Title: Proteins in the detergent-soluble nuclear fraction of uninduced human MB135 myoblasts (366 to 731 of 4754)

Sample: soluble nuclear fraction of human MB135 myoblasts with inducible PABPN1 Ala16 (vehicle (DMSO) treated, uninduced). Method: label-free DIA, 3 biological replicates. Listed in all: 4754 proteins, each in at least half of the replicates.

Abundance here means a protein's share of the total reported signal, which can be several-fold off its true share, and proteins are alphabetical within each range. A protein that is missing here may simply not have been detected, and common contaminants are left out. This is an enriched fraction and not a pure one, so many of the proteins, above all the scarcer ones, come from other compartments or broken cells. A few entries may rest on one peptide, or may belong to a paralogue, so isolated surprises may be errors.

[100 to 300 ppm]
gene,protein name
ABLIM3,Actin-binding LIM protein 3
ACIN1,Apoptotic chromatin condensation inducer in the nucleus
ACTL6A,Actin-like protein 6A
ACTR1B,Beta-centractin
ADAR,Double-stranded RNA-specific adenosine deaminase
ADO,2-aminoethanethiol dioxygenase
ALDH1A1,Aldehyde dehydrogenase 1A1
ANTXR1,Anthrax toxin receptor 1
ANXA1,Annexin A1
AP2A1,AP-2 complex subunit alpha-1
AP2B1/AP1B1,AP-2 complex subunit beta
AP2M1,AP-2 complex subunit mu
APEX1,DNA repair nuclease/redox regulator APEX1
ARF3/ARF1,ADP-ribosylation factor 3
ARHGDIA,Rho GDP-dissociation inhibitor 1
ARID1A,AT-rich interactive domain-containing protein 1A
ARL6IP5,PRA1 family protein 3
ARL6IP6,ADP-ribosylation factor-like protein 6-interacting protein 6
ARPC1A,Actin-related protein 2/3 complex subunit 1A
ARPC1B,Actin-related protein 2/3 complex subunit 1B
ASPH,Aspartyl/asparaginyl beta-hydroxylase
ATAD1,Outer mitochondrial transmembrane helix translocase
ATP2A2,Sarcoplasmic/endoplasmic reticulum calcium ATPase 2
ATP5MG,"ATP synthase F(0) complex subunit g, mitochondrial"
ATP6V1A,V-type proton ATPase catalytic subunit A
ATP6V1B2,"V-type proton ATPase subunit B, brain isoform"
BASP1,Brain acid soluble protein 1
BRIX1,Ribosome biogenesis protein BRX1 homolog
BUB3,Mitotic checkpoint protein BUB3
CALM1/CALM2/CALM3,Calmodulin-1
CALU,Calumenin
CAND1,Cullin-associated NEDD8-dissociated protein 1
CANX,Calnexin
CAP1,Adenylyl cyclase-associated protein 1
CAPRIN1,Caprin-1
CBX1,Chromobox protein homolog 1
CBX3,Chromobox protein homolog 3
CBX5,Chromobox protein homolog 5
CCAR1,Cell division cycle and apoptosis regulator protein 1
CCAR2,Cell cycle and apoptosis regulator protein 2
CCT3,T-complex protein 1 subunit gamma
CCT8,T-complex protein 1 subunit theta
CD59,CD59 glycoprotein
CD63,CD63 antigen
CDC5L,Cell division cycle 5-like protein
CDK4,Cyclin-dependent kinase 4
CHCHD3,MICOS complex subunit MIC19
CHD3/CHD4,Chromodomain-helicase-DNA-binding protein 3
CHD4,Chromodomain-helicase-DNA-binding protein 4
CIRBP,Cold-inducible RNA-binding protein
CLCN3,H(+)/Cl(-) exchange transporter 3
CLTCL1/CLTC,Clathrin heavy chain 2
CMAS,N-acylneuraminate cytidylyltransferase
COL12A1,Collagen alpha-1(XII) chain
COL1A1,Collagen alpha-1(I) chain
COL1A2,Collagen alpha-2(I) chain
COL5A2,Collagen alpha-2(V) chain
CORO1B,Coronin-1B
COX5B,"Cytochrome c oxidase subunit 5B, mitochondrial"
CPSF1,Cleavage and polyadenylation specificity factor subunit 1
CPSF2,Cleavage and polyadenylation specificity factor subunit 2
CPSF7,Cleavage and polyadenylation specificity factor subunit 7
CS,"Citrate synthase, mitochondrial"
CSRP1,Cysteine and glycine-rich protein 1
CSTF3,Cleavage stimulation factor subunit 3
CTNNA1,Catenin alpha-1
CTSB,Cathepsin B
CYB5R3,NADH-cytochrome b5 reductase 3
CYCS,Cytochrome c
DDB1,DNA damage-binding protein 1
DDX1,ATP-dependent RNA helicase DDX1
DDX46,Probable ATP-dependent RNA helicase DDX46
DDX6,Probable ATP-dependent RNA helicase DDX6
DECR1,"2,4-dienoyl-CoA reductase [(3E)-enoyl-CoA-producing], mitochondrial"
DIDO1,Death-inducer obliterator 1
DKC1,H/ACA ribonucleoprotein complex subunit DKC1
DNAJB1/DNAJB4,DnaJ homolog subfamily B member 1
DNAJB4,DnaJ homolog subfamily B member 4
DNAJC11,DnaJ homolog subfamily C member 11
DR1,Protein Dr1
DYNC1H1,Cytoplasmic dynein 1 heavy chain 1
DYNLL1/DYNLL2,"Dynein light chain 1, cytoplasmic"
EBNA1BP2,Probable rRNA-processing protein EBP2
EEF1G,Elongation factor 1-gamma
EFHD2,EF-hand domain-containing protein D2
EIF1AX,"Eukaryotic translation initiation factor 1A, X-chromosomal"
EIF2S3,Eukaryotic translation initiation factor 2 subunit 3
EIF3A,Eukaryotic translation initiation factor 3 subunit A
EIF3C,Eukaryotic translation initiation factor 3 subunit C
EIF3D,Eukaryotic translation initiation factor 3 subunit D
EIF3G,Eukaryotic translation initiation factor 3 subunit G
EIF3L,Eukaryotic translation initiation factor 3 subunit L
EIF4G2,Eukaryotic translation initiation factor 4 gamma 2
EIF4H,Eukaryotic translation initiation factor 4H
EIF5A,Eukaryotic translation initiation factor 5A-1
EIF6,Eukaryotic translation initiation factor 6
ETFB,Electron transfer flavoprotein subunit beta
EWSR1,RNA-binding protein EWS
FHL2,Four and a half LIM domains protein 2
FIP1L1,Pre-mRNA 3'-end-processing factor FIP1
FKBP1A,Peptidyl-prolyl cis-trans isomerase FKBP1A
FLOT2,Flotillin-2
FUBP1,Far upstream element-binding protein 1
FUBP3,Far upstream element-binding protein 3
FXR2,RNA-binding protein FXR2
GABARAPL2,Gamma-aminobutyric acid receptor-associated protein-like 2
GANAB,Neutral alpha-glucosidase AB
GLB1,Beta-galactosidase
GLG1,Golgi apparatus protein 1
GNAS,Guanine nucleotide-binding protein G(s) subunit alpha isoforms short
GNB1/GNB2/GNB4,Guanine nucleotide-binding protein G(I)/G(S)/G(T) subunit beta-1
GNL3,Guanine nucleotide-binding protein-like 3
GNS,N-acetylglucosamine-6-sulfatase
GPI,Glucose-6-phosphate isomerase
GRHPR,Glyoxylate reductase/hydroxypyruvate reductase
GSTO1,Glutathione S-transferase omega-1
GTPBP4,GTP-binding protein 4
H1-0,Histone H1.0
H2AC4/H2AC25/H2AC6,Histone H2A type 1-B/E
HCFC1,Host cell factor 1
HCFC2,Host cell factor 2
HDAC2,Histone deacetylase 2
HDGF,Hepatoma-derived growth factor
HDGFL3,Hepatoma-derived growth factor-related protein 3
HDLBP,Vigilin
HLA-B/HLA-A/HLA-E/…,"HLA class I histocompatibility antigen, B alpha chain"
HMGN1,Non-histone chromosomal protein HMG-14
HSD17B4,Peroxisomal multifunctional enzyme type 2
HSPA9,"Stress-70 protein, mitochondrial"
HSPD1,"60 kDa heat shock protein, mitochondrial"
HTATSF1,17S U2 SnRNP complex component HTATSF1
HTRA1,Serine protease HTRA1
IFI16,Gamma-interferon-inducible protein 16
IK,Protein Red
ITGA5,Integrin alpha-5
ITGB1,Integrin beta-1
JSRP1,Junctional sarcoplasmic reticulum protein 1
KHSRP/FUBP1,Far upstream element-binding protein 2
KPNA2,Importin subunit alpha-1
LDHB,L-lactate dehydrogenase B chain
LEMD2,LEM domain-containing protein 2
LGALS2,Galectin-2
LGALS3,Galectin-3
LRPPRC,"Leucine-rich PPR motif-containing protein, mitochondrial"
LRRC17,Leucine-rich repeat-containing protein 17
LRRC59,Leucine-rich repeat-containing protein 59
LSM8,U6 snRNA-associated Sm-like protein LSm8
LUZP1,Leucine zipper protein 1
MACF1,"Microtubule-actin cross-linking factor 1, isoforms 1/2/3/4/5"
MAP4,Microtubule-associated protein 4
MAPK3/MAPK1,Mitogen-activated protein kinase 3
MDH1,"Malate dehydrogenase, cytoplasmic"
MDH2,"Malate dehydrogenase, mitochondrial"
MEPCE,7SK snRNA methylphosphate capping enzyme
MKI67,Proliferation marker protein Ki-67
MPG,DNA-3-methyladenine glycosylase
MPHOSPH8,M-phase phosphoprotein 8
MPRIP,Myosin phosphatase Rho-interacting protein
MTCH2,Mitochondrial carrier homolog 2
MTREX,Exosome RNA helicase MTR4
MVP,Major vault protein
MYBBP1A,Myb-binding protein 1A
MYH3/MYH7/MYH9/…,Myosin-3
MYLK,"Myosin light chain kinase, smooth muscle"
MYO1B,Unconventional myosin-Ib
MYO1C,Unconventional myosin-Ic
MYPN/PALLD,Myopalladin
NAP1L1,Nucleosome assembly protein 1-like 1
NAT10,RNA cytidine acetyltransferase
NCOA5,Nuclear receptor coactivator 5
NDUFA9,"NADH dehydrogenase [ubiquinone] 1 alpha subcomplex subunit 9, mitochondrial"
NDUFB4,NADH dehydrogenase [ubiquinone] 1 beta subcomplex subunit 4
NDUFS3,"NADH dehydrogenase [ubiquinone] iron-sulfur protein 3, mitochondrial"
NDUFV2,"NADH dehydrogenase [ubiquinone] flavoprotein 2, mitochondrial"
NFIC/NFIX,Nuclear factor 1 C-type
NHP2,H/ACA ribonucleoprotein complex subunit 2
NIBAN2,Protein Niban 2
NME1/NME2,Nucleoside diphosphate kinase A
NOC2L,Nucleolar complex protein 2 homolog
NOC3L,Nucleolar complex protein 3 homolog
NOP2,28S rRNA (cytosine(4447)-C(5))-methyltransferase
NRM,Nurim
NUP107,Nuclear pore complex protein Nup107
NUP133,Nuclear pore complex protein Nup133
NUP153,Nuclear pore complex protein Nup153
NUP160,Nuclear pore complex protein Nup160
NUP35,Nucleoporin NUP35
NUP37,Nucleoporin Nup37
NUP43,Nucleoporin Nup43
NUP54,Nucleoporin p54
NUP85,Nuclear pore complex protein Nup85
NUP88,Nuclear pore complex protein Nup88
PARK7,Parkinson disease protein 7
PDIA4,Protein disulfide-isomerase A4
PDIA6,Protein disulfide-isomerase A6
PDS5B,Sister chromatid cohesion protein PDS5 homolog B
PEAK1,Inactive tyrosine-protein kinase PEAK1
PEBP1,Phosphatidylethanolamine-binding protein 1
PELP1,"Proline-, glutamic acid- and leucine-rich protein 1"
PHB2,Prohibitin-2
PLEKHA6,Pleckstrin homology domain-containing family A member 6
PLIN3,Perilipin-3
PLOD1,"Procollagen-lysine,2-oxoglutarate 5-dioxygenase 1"
PLOD2,"Procollagen-lysine,2-oxoglutarate 5-dioxygenase 2"
PLS3,Plastin-3
PML,Protein PML
PMPCB,Mitochondrial-processing peptidase subunit beta
POLDIP3,Polymerase delta-interacting protein 3
PPP1R12A,Protein phosphatase 1 regulatory subunit 12A
PPP1R18,Phostensin
PPP2CA,Serine/threonine-protein phosphatase 2A catalytic subunit alpha isoform
PPP2R1A,Serine/threonine-protein phosphatase 2A 65 kDa regulatory subunit A alpha isoform
PQBP1,Polyglutamine-binding protein 1
PRDX3,"Thioredoxin-dependent peroxide reductase, mitochondrial"
PRDX4,Peroxiredoxin-4
PRKAR2A,cAMP-dependent protein kinase type II-alpha regulatory subunit
PRMT1,Protein arginine N-methyltransferase 1
PRPF4,U4/U6 small nuclear ribonucleoprotein Prp4
PRPF40A,Pre-mRNA-processing factor 40 homolog A
PRPF6,Pre-mRNA-processing factor 6
PSMA1,Proteasome subunit alpha type-1
PSMA3,Proteasome subunit alpha type-3
PSMA6,Proteasome subunit alpha type-6
PSMA7,Proteasome subunit alpha type-7
PSMB1,Proteasome subunit beta type-1
PSMB6,Proteasome subunit beta type-6
PSMB7,Proteasome subunit beta type-7
PSMC1,26S proteasome regulatory subunit 4
PSMC2,26S proteasome regulatory subunit 7
PSMC3,26S proteasome regulatory subunit 6A
PSMC4,26S proteasome regulatory subunit 6B
PSMC6,26S proteasome regulatory subunit 10B
PSMD11,26S proteasome non-ATPase regulatory subunit 11
PSMD13,26S proteasome non-ATPase regulatory subunit 13
PSMD7,26S proteasome non-ATPase regulatory subunit 7
PSPC1,Paraspeckle component 1
PTBP2,Polypyrimidine tract-binding protein 2
PUF60,Poly(U)-binding-splicing factor PUF60
RAB1A/RAB1B,Ras-related protein Rab-1A
RAC1,Ras-related C3 botulinum toxin substrate 1
RAE1,mRNA export factor RAE1
RAI14,Ankycorbin
RANGAP1,Ran GTPase-activating protein 1
RAP1B/RAP1A,Ras-related protein Rap-1b
RBM10,RNA-binding protein 10
RBM15,RNA-binding protein 15
RBM15B,Putative RNA-binding protein 15B
RBM25,RNA-binding protein 25
RBM39,RNA-binding protein 39
RBMS1,"RNA-binding motif, single-stranded-interacting protein 1"
RCC1,Regulator of chromosome condensation
RCN1,Reticulocalbin-1
RECQL,ATP-dependent DNA helicase Q1
RHOC/RHOA,Rho-related GTP-binding protein RhoC
RPL12,Large ribosomal subunit protein uL11
RPL15,Large ribosomal subunit protein eL15
RPL18A,Large ribosomal subunit protein eL20
RPL21,Large ribosomal subunit protein eL21
RPL23,Large ribosomal subunit protein uL14
RPL23A,Large ribosomal subunit protein uL23
RPL24,Large ribosomal subunit protein eL24
RPL27,Large ribosomal subunit protein eL27
RPL3,Large ribosomal subunit protein uL3
RPL35,Large ribosomal subunit protein uL29
RPL35A,Large ribosomal subunit protein eL33
RPL36AL,Ribosomal protein eL42-like
RPL5,Large ribosomal subunit protein uL18
RPLP0,Large ribosomal subunit protein uL10
RPN2,Dolichyl-diphosphooligosaccharide--protein glycosyltransferase subunit 2
RPS15,Small ribosomal subunit protein uS19
RPS24,Small ribosomal subunit protein eS24
RPS26,Small ribosomal subunit protein eS26
RPS27,Small ribosomal subunit protein eS27
RPS3A,Small ribosomal subunit protein eS1
RRP12,RRP12-like protein
RSU1,Ras suppressor protein 1
RTCB,RNA-splicing ligase RtcB homolog
RUVBL1,RuvB-like 1
RUVBL2,RuvB-like 2
S100A13,Protein S100-A13
SAMM50,Sorting and assembly machinery component 50 homolog
SART1,U4/U6.U5 tri-snRNP-associated protein 1
SCAMP3,Secretory carrier-associated membrane protein 3
SCRIB,Protein scribble homolog
SEPTIN2,Septin-2
SERBP1,SERPINE1 mRNA-binding protein 1
SERPINE1,Plasminogen activator inhibitor 1
SF3A2,Splicing factor 3A subunit 2
SF3A3,Splicing factor 3A subunit 3
SF3B4,Splicing factor 3B subunit 4
SH3BGRL3,SH3 domain-binding glutamic acid-rich-like protein 3
SHMT2,"Serine hydroxymethyltransferase, mitochondrial"
SHQ1,Protein SHQ1 homolog
SMARCC2/SMARCC1,SWI/SNF complex subunit SMARCC2
SMARCE1,SWI/SNF-related matrix-associated actin-dependent regulator of chromatin subfamily E member 1
SMC1A,Structural maintenance of chromosomes protein 1A
SMC3,Structural maintenance of chromosomes protein 3
SMPD4,Sphingomyelin phosphodiesterase 4
SMU1,WD40 repeat-containing protein SMU1
SND1,Staphylococcal nuclease domain-containing protein 1
SNRNP40,U5 small nuclear ribonucleoprotein 40 kDa protein
SNRPA,U1 small nuclear ribonucleoprotein A
SNRPB2,U2 small nuclear ribonucleoprotein B''
SNTB1,Beta-1-syntrophin
SNTB2,Beta-2-syntrophin
SNW1,SNW domain-containing protein 1
SON,Protein SON
SRRT,Serrate RNA effector molecule homolog
SRSF2,Serine/arginine-rich splicing factor 2
SRSF6,Serine/arginine-rich splicing factor 6
SRSF9,Serine/arginine-rich splicing factor 9
SSR1,Translocon-associated protein subunit alpha
SSR4,Translocon-associated protein subunit delta
STMN1,Stathmin
STOM,Stomatin
STRN3,Striatin-3
SUGP2,SURP and G-patch domain-containing protein 2
SUN1,SUN domain-containing protein 1
SUN2,SUN domain-containing protein 2
SURF4,Surfeit locus protein 4
SURF6,Surfeit locus protein 6
TAGLN,Transgelin
TALDO1,Transaldolase
TARDBP,TAR DNA-binding protein 43
TBL1XR1,F-box-like/WD repeat-containing protein TBL1XR1
TGFBI,Transforming growth factor-beta-induced protein ig-h3
THOC2,THO complex subunit 2
THOC6,THO complex subunit 6
THY1,Thy-1 membrane glycoprotein
TIA1/TIAL1,Cytotoxic granule associated RNA binding protein TIA1
TMEM109,Voltage-gated monoatomic cation channel TMEM109
TMEM126A,Transmembrane protein 126A
TMOD3,Tropomodulin-3
TNNI1,"Troponin I, slow skeletal muscle"
TNS2/TNS3/TNS1,Tensin-2
TOMM40,Mitochondrial import receptor subunit TOM40 homolog
TOP2B,DNA topoisomerase 2-beta
TOR1AIP1,Torsin-1A-interacting protein 1
TP53BP1,TP53-binding protein 1
TPM1,Tropomyosin alpha-1 chain
TPR,Nucleoprotein TPR
TRA2A,Transformer-2 protein homolog alpha
TRIM72,Tripartite motif-containing protein 72
TUBB6,Tubulin beta-6 chain
TUFM,"Elongation factor Tu, mitochondrial"
U2AF1,Splicing factor U2AF 35 kDa subunit
U2SURP,U2 snRNP-associated SURP motif-containing protein
UBA1,Ubiquitin-like modifier-activating enzyme 1
UBE2I,SUMO-conjugating enzyme UBC9
UHRF1,E3 ubiquitin-protein ligase UHRF1
UHRF2/UHRF1,E3 ubiquitin-protein ligase UHRF2
UQCRC1,"Cytochrome b-c1 complex subunit 1, mitochondrial"
UQCRC2,"Cytochrome b-c1 complex subunit 2, mitochondrial"
URB2,Unhealthy ribosome biogenesis protein 2 homolog
USP39,Ubiquitin carboxyl-terminal hydrolase 39
UTRN,Utrophin
VAPA,Vesicle-associated membrane protein-associated protein A
VRK1,Serine/threonine-protein kinase VRK1
WDR18,WD repeat-containing protein 18
XRN2,5'-3' exoribonuclease 2
YBX3/YBX1,Y-box-binding protein 3
YLPM1,YLP motif-containing protein 1
YWHAB,14-3-3 protein beta/alpha
ZFR,Zinc finger RNA-binding protein
ZNF207,BUB3-interacting and GLEBS motif-containing protein ZNF207
ZNF512B,Zinc finger protein 512B